## Kelch domain containing 7A (Klhdc7a), Rattus norvegicus

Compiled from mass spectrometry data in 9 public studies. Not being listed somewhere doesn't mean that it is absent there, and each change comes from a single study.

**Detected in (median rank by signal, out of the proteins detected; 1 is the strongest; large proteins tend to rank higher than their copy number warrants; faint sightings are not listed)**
* kidney: no. 1100 of 7300 (3 studies, 940 to 1500)
* submandibular gland: no. 1400 of 4700 (1 study)
* kidney tubules: no. 1700 of 5900 (1 study)
* prostate: no. 2200 of 3900 (1 study)
* glomerulus: no. 2900 of 6200 (1 study)
* frontal cortex: no. 3900 of 6700 (1 study)
* neurointermediate lobe of pituitary: no. 4500 of 6800 (1 study)
* heart: no. 4500 of 6700 (1 study)

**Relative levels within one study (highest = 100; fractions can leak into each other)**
* kidney 100, lung 16

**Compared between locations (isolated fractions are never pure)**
* Rattus norvegicus; tubules vs glomeruli, after ex vivo perifusion: 3.4x higher (n=3)
* Rattus norvegicus; lung vs kidney: 6.9x lower (n=4)
* Rattus norvegicus; testis vs kidney: quantified only in kidney (n=4)